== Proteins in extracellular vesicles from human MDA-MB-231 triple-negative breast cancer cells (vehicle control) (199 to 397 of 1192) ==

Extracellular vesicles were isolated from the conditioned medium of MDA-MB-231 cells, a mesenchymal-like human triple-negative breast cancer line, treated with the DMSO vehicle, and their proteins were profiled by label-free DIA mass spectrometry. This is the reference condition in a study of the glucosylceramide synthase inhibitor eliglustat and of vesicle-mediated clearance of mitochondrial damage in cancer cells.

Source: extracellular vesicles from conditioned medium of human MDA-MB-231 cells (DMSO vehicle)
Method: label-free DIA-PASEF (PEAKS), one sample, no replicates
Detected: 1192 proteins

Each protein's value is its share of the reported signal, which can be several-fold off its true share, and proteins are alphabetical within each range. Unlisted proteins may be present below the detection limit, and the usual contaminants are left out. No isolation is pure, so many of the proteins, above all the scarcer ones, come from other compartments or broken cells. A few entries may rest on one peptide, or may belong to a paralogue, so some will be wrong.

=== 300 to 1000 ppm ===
ACSL4 Long-chain-fatty-acid--CoA ligase 4	annotated in: mitochondrion and peroxisome
ACTR3 Actin-related protein 3	annotated in: cytoplasm and cytoskeleton
ADAM9 Disintegrin and metalloproteinase domain-containing protein 9	annotated in: cell membrane and secreted
ALCAM CD166 antigen	annotated in: cell membrane and cell projection
ALDOC Fructose-bisphosphate aldolase C
ANTXR2 Anthrax toxin receptor 2	annotated in: cell membrane and endoplasmic reticulum
ANXA3 Annexin A3
ARHGDIA Rho GDP-dissociation inhibitor 1	annotated in: cytoplasm
ATP1B3 Sodium/potassium-transporting ATPase subunit beta-3	annotated in: apical cell membrane and basolateral cell membrane
ATP2B4 Plasma membrane calcium-transporting ATPase 4	annotated in: cell membrane and cell projection
C1QBP Complement component 1 Q subcomponent-binding protein, mitochondrial	annotated in: mitochondrion and nucleus
CCT3 T-complex protein 1 subunit gamma	annotated in: cytoplasm
CFL2 Cofilin-2	annotated in: nucleus and cytoplasm
CLIC4 Chloride intracellular channel protein 4	annotated in: cytoplasm and cytoskeleton
CNDP2 Cytosolic non-specific dipeptidase	annotated in: cytoplasm
COL5A1 Collagen alpha-1(V) chain	annotated in: secreted and extracellular space
CPNE3 Copine-3	annotated in: nucleus and cytoplasm
CTNNA1 Catenin alpha-1	annotated in: cytoplasm and cytoskeleton
CTNND1 Catenin delta-1	annotated in: cell junction and adherens junction
CTSC Dipeptidyl peptidase 1	annotated in: lysosome
CUTA Protein CutA
CYFIP1 Cytoplasmic FMR1-interacting protein 1	annotated in: cytoplasm and perinuclear region
CYRIB CYFIP-related Rac1 interactor B	annotated in: membrane and mitochondrion
DLG1 Disks large homolog 1	annotated in: cell membrane and basolateral cell membrane
DPP3 Dipeptidyl peptidase 3	annotated in: cytoplasm and cytosol
DSG2 Desmoglein-2	annotated in: cell membrane and cell junction
DSTN Destrin
EEF1G Elongation factor 1-gamma
EFEMP1 EGF-containing fibulin-like extracellular matrix protein 1	annotated in: secreted and extracellular space
EHD3 EH domain-containing protein 3	annotated in: recycling endosome membrane and cell membrane
EIF5A Eukaryotic translation initiation factor 5A-1	annotated in: cytoplasm and nucleus
EIF5A2 Eukaryotic translation initiation factor 5A-2	annotated in: cytoplasm and nucleus
EIF5AL1 Eukaryotic translation initiation factor 5A-1-like	annotated in: cytoplasm and nucleus
ENOPH1 Enolase-phosphatase E1	annotated in: cytoplasm and nucleus
EPHB2 Ephrin type-B receptor 2	annotated in: cell membrane and cell projection
EVI2A Protein EVI2A	annotated in: membrane
FERMT2 Fermitin family homolog 2	annotated in: cytoplasm and cell cortex
FLNA Filamin-A	annotated in: cytoplasm and cell cortex
FN1 Fibronectin	annotated in: secreted and extracellular space
GARS1 Glycine--tRNA ligase	annotated in: cytoplasm and cell projection
GAS6 Growth arrest-specific protein 6	annotated in: secreted
GLO1 Lactoylglutathione lyase
GNA11 Guanine nucleotide-binding protein subunit alpha-11	annotated in: cell membrane and cytoplasm
GNA13 Guanine nucleotide-binding protein subunit alpha-13	annotated in: cell membrane and melanosome
GSTO1 Glutathione S-transferase omega-1	annotated in: cytoplasm and cytosol
HEG1 Protein HEG homolog 1	annotated in: cell membrane and cell junction
HGFAC Hepatocyte growth factor activator serine protease	annotated in: secreted
HGS Hepatocyte growth factor-regulated tyrosine kinase substrate	annotated in: cytoplasm and early endosome membrane
HLA-DRA HLA class II histocompatibility antigen, DR alpha chain	annotated in: cell membrane and endoplasmic reticulum
HPRT1 Hypoxanthine-guanine phosphoribosyltransferase	annotated in: cytoplasm
HSP90AA2P Heat shock protein HSP 90-alpha A2	annotated in: cytoplasm
ICAM1 Intercellular adhesion molecule 1	annotated in: membrane
IGFBP7 Insulin-like growth factor-binding protein 7	annotated in: secreted
KPNB1 Importin subunit beta-1	annotated in: cytoplasm and nucleus
LGALS1 Galectin-1	annotated in: secreted and extracellular space
LTA4H Leukotriene A-4 hydrolase	annotated in: cytoplasm
LY6E Lymphocyte antigen 6E	annotated in: cell membrane
MCAM Cell surface glycoprotein MUC18	annotated in: membrane
MDH2 Malate dehydrogenase, mitochondrial	annotated in: mitochondrion
MET Hepatocyte growth factor receptor	annotated in: membrane and secreted
MMP14 Matrix metalloproteinase-14	annotated in: cell membrane and melanosome
MVB12A Multivesicular body subunit 12A	annotated in: cytoplasm and nucleus
MYL6 Myosin light polypeptide 6
NAP1L1 Nucleosome assembly protein 1-like 1	annotated in: nucleus and melanosome
NCL Nucleolin	annotated in: nucleus and nucleolus
NME2P1 Putative nucleoside diphosphate kinase
NOTCH2 Neurogenic locus notch homolog protein 2	annotated in: cell membrane and nucleus
NPC1 NPC intracellular cholesterol transporter 1	annotated in: late endosome membrane and lysosome
NPEPPS Puromycin-sensitive aminopeptidase	annotated in: cytoplasm and cytosol
NPM1 Nucleophosmin	annotated in: nucleus and nucleolus
P4HB Protein disulfide-isomerase	annotated in: endoplasmic reticulum and melanosome
PARK7 Parkinson disease protein 7	annotated in: cell membrane and cytoplasm
PDIA4 Protein disulfide-isomerase A4	annotated in: endoplasmic reticulum and melanosome
PEBP1 Phosphatidylethanolamine-binding protein 1	annotated in: cytoplasm
PGK2 Phosphoglycerate kinase 2	annotated in: cytoplasm
PKLR Pyruvate kinase PKLR
PLAUR Urokinase plasminogen activator surface receptor	annotated in: cell membrane and cell projection
PNP Purine nucleoside phosphorylase	annotated in: cytoplasm
PPP2CA Serine/threonine-protein phosphatase 2A catalytic subunit alpha isoform	annotated in: cytoplasm and nucleus
PPP2CB Serine/threonine-protein phosphatase 2A catalytic subunit beta isoform	annotated in: cytoplasm and nucleus
PPP2R1A Serine/threonine-protein phosphatase 2A 65 kDa regulatory subunit A alpha isoform	annotated in: cytoplasm and nucleus
PPP2R1B Serine/threonine-protein phosphatase 2A 65 kDa regulatory subunit A beta isoform
PSAP Prosaposin	annotated in: lysosome and secreted
PSMA4 Proteasome subunit alpha type-4	annotated in: cytoplasm and nucleus
PSMA7 Proteasome subunit alpha type-7	annotated in: cytoplasm and nucleus
PSMA8 Proteasome subunit alpha-type 8	annotated in: nucleus
PSMB1 Proteasome subunit beta type-1	annotated in: cytoplasm and nucleus
PSMB2 Proteasome subunit beta type-2	annotated in: cytoplasm and nucleus
PTPRA Receptor-type tyrosine-protein phosphatase alpha	annotated in: cell membrane and cell junction
PTPRG Receptor-type tyrosine-protein phosphatase gamma	annotated in: membrane
QSOX1 Sulfhydryl oxidase 1	annotated in: Golgi and secreted
RAB10 Ras-related protein Rab-10	annotated in: cytoplasmic vesicle membrane and Golgi
RAB11A Ras-related protein Rab-11A	annotated in: cell membrane and endosome membrane
RAB11B Ras-related protein Rab-11B	annotated in: recycling endosome membrane and cytoplasmic vesicle
RAB14 Ras-related protein Rab-14	annotated in: recycling endosome and early endosome membrane
RAB1B Ras-related protein Rab-1B	annotated in: cytoplasm and membrane
RAB22A Ras-related protein Rab-22A	annotated in: endosome membrane and cell membrane
RAB35 Ras-related protein Rab-35	annotated in: cell membrane and membrane
RAB5C Ras-related protein Rab-5C	annotated in: cell membrane and early endosome membrane
RALA Ras-related protein Ral-A	annotated in: cell membrane and cleavage furrow
RAP1A Ras-related protein Rap-1A	annotated in: cell membrane and cytoplasm
RFTN1 Raftlin	annotated in: cell membrane and cytoplasm
RHEB GTP-binding protein Rheb	annotated in: endomembrane system and lysosome
RNF149 E3 ubiquitin-protein ligase RNF149	annotated in: membrane
RP2 Protein XRP2	annotated in: cell membrane and cell projection
RRAS2 Ras-related protein R-Ras2	annotated in: cell membrane and Golgi
S100A16 Protein S100-A16	annotated in: nucleus and nucleolus
SCAMP3 Secretory carrier-associated membrane protein 3	annotated in: membrane
SERINC1 Serine incorporator 1	annotated in: endoplasmic reticulum
SERPINA10 Protein Z-dependent protease inhibitor	annotated in: secreted
SERPINB6 Serpin B6	annotated in: cytoplasm
SFN 14-3-3 protein sigma	annotated in: cytoplasm and nucleus
SLC38A2 Sodium-coupled neutral amino acid symporter 2	annotated in: cell membrane
SLC43A3 Equilibrative nucleobase transporter 1	annotated in: basolateral cell membrane
SLC7A1 High affinity cationic amino acid transporter 1	annotated in: cell membrane
SLC7A5 Large neutral amino acids transporter small subunit 1	annotated in: apical cell membrane and cell membrane
SOD1 Superoxide dismutase [Cu-Zn]	annotated in: cytoplasm and nucleus
STAM Signal transducing adapter molecule 1	annotated in: cytoplasm and early endosome membrane
TAOK3 Serine/threonine-protein kinase TAO3	annotated in: cytoplasm and cell membrane
TFG Protein TFG	annotated in: endoplasmic reticulum
TGFB2 Transforming growth factor beta-2 proprotein	annotated in: secreted and extracellular space
TM9SF2 Transmembrane 9 superfamily member 2	annotated in: endosome membrane and Golgi
TNFRSF10B Tumor necrosis factor receptor superfamily member 10B	annotated in: membrane
TPM4 Tropomyosin alpha-4 chain	annotated in: cytoplasm and cytoskeleton
TSPAN14 Tetraspanin-14	annotated in: cell membrane
TSPAN9 Tetraspanin-9	annotated in: membrane
TXN Thioredoxin	annotated in: nucleus and cytoplasm
TXNRD1 Thioredoxin reductase 1, cytoplasmic	annotated in: cytoplasm and nucleus
UBA1 Ubiquitin-like modifier-activating enzyme 1	annotated in: cytoplasm and mitochondrion
UBE2N Ubiquitin-conjugating enzyme E2 N	annotated in: nucleus and cytoplasm
VAMP3 Vesicle-associated membrane protein 3	annotated in: early endosome membrane and recycling endosome membrane
YWHAG 14-3-3 protein gamma	annotated in: cytoplasm and cytosol

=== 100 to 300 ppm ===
AARS1 Alanine--tRNA ligase, cytoplasmic	annotated in: cytoplasm and nucleus
AHCY Adenosylhomocysteinase	annotated in: cytoplasm and melanosome
ARF4 ADP-ribosylation factor 4	annotated in: Golgi and membrane
ATP2B2 Plasma membrane calcium-transporting ATPase 2	annotated in: cell membrane and synapse
BROX BRO1 domain-containing protein BROX	annotated in: nucleus
BST2 Bone marrow stromal antigen 2	annotated in: Golgi and cell membrane
CAP1 Adenylyl cyclase-associated protein 1	annotated in: cell membrane
CAPNS1 Calpain small subunit 1	annotated in: cytoplasm and cell membrane
CCDC73 Coiled-coil domain-containing protein 73
CD151 CD151 antigen	annotated in: cell membrane
CD58 Lymphocyte function-associated antigen 3	annotated in: cell membrane
CLDND1 Claudin domain-containing protein 1	annotated in: cell junction and tight junction
CLTCL1 Clathrin heavy chain 2	annotated in: cytoplasmic vesicle membrane and membrane
COL1A1 Collagen alpha-1(I) chain	annotated in: secreted and extracellular space
COL6A1 Collagen alpha-1(VI) chain	annotated in: secreted and extracellular space
COTL1 Coactosin-like protein	annotated in: cytoplasm and cytoskeleton
CPNE1 Copine-1	annotated in: nucleus and cytoplasm
CTSB Cathepsin B	annotated in: lysosome and melanosome
DAG1 Dystroglycan 1	annotated in: secreted and extracellular space
DCBLD2 Discoidin, CUB and LCCL domain-containing protein 2	annotated in: membrane
DDAH1 N(G),N(G)-dimethylarginine dimethylaminohydrolase 1
DIP2B Disco-interacting protein 2 homolog B	annotated in: cell projection and dendrite
EPB41L2 Band 4.1-like protein 2	annotated in: cytoplasm and cytoskeleton
FLNB Filamin-B	annotated in: cytoplasm and cell cortex
FMNL1 Formin-like protein 1	annotated in: cytoplasm and cell membrane
GAPDHS Glyceraldehyde-3-phosphate dehydrogenase, testis-specific	annotated in: cytoplasm
GNAO1 Guanine nucleotide-binding protein G(o) subunit alpha	annotated in: cell membrane and membrane
GSN Gelsolin	annotated in: cytoplasm and cytoskeleton
HSPG2 Basement membrane-specific heparan sulfate proteoglycan core protein	annotated in: secreted and extracellular space
IGF2R Cation-independent mannose-6-phosphate receptor	annotated in: Golgi and endosome membrane
ILF2 Interleukin enhancer-binding factor 2	annotated in: nucleus and nucleolus
IPO5 Importin-5	annotated in: cytoplasm and nucleus
ISG15 Ubiquitin-like protein ISG15	annotated in: cytoplasm and secreted
JUP Junction plakoglobin	annotated in: cell junction and adherens junction
LAMC1 Laminin subunit gamma-1	annotated in: secreted and extracellular space
LOXL2 Lysyl oxidase homolog 2	annotated in: secreted and extracellular space
LRRC8A Volume-regulated anion channel subunit LRRC8A	annotated in: cell membrane and lysosome
LSR Lipolysis-stimulated lipoprotein receptor	annotated in: cell membrane and cell junction
NCKAP1 Nck-associated protein 1	annotated in: cell membrane and cell projection
PFKP ATP-dependent 6-phosphofructokinase, platelet type	annotated in: cytoplasm
PGM1 Phosphoglucomutase-1	annotated in: cytoplasm
PI4K2A Phosphatidylinositol 4-kinase type 2-alpha	annotated in: Golgi and membrane raft
PLOD1 Procollagen-lysine,2-oxoglutarate 5-dioxygenase 1	annotated in: rough endoplasmic reticulum membrane
PLS3 Plastin-3	annotated in: cytoplasm
PODXL Podocalyxin	annotated in: apical cell membrane and cell projection
PRPH Peripherin	annotated in: cytoplasm and cytoskeleton
PSMA2 Proteasome subunit alpha type-2	annotated in: cytoplasm and nucleus
PSMA6 Proteasome subunit alpha type-6	annotated in: cytoplasm and nucleus
PSMB5 Proteasome subunit beta type-5	annotated in: cytoplasm and nucleus
PSME2 Proteasome activator complex subunit 2
RAB1C Putative Ras-related protein Rab-1C	annotated in: membrane and cytoplasm
RAB21 Ras-related protein Rab-21	annotated in: endoplasmic reticulum and Golgi
RAB5B Ras-related protein Rab-5B	annotated in: cell membrane and early endosome membrane
RHOA Transforming protein RhoA	annotated in: cell membrane and cytoplasm
RPLP0 Large ribosomal subunit protein uL10	annotated in: nucleus and cytoplasm
RPLP0P6 Putative ribosomal protein uL10-like
SCARB2 Lysosome membrane protein 2	annotated in: lysosome
SERPINB9 Serpin B9	annotated in: cytoplasm
STIP1 Stress-induced-phosphoprotein 1	annotated in: cytoplasm and nucleus
STXBP2 Syntaxin-binding protein 2
TALDO1 Transaldolase	annotated in: nucleus and cytoplasm
THBD Thrombomodulin	annotated in: membrane
TTYH3 Protein tweety homolog 3	annotated in: cell membrane
UGCG Ceramide glucosyltransferase	annotated in: Golgi
VANGL1 Vang-like protein 1	annotated in: cell membrane
YES1 Tyrosine-protein kinase Yes	annotated in: cell membrane and cytoplasm
YKT6 Synaptobrevin homolog YKT6	annotated in: cytoplasm and cytosol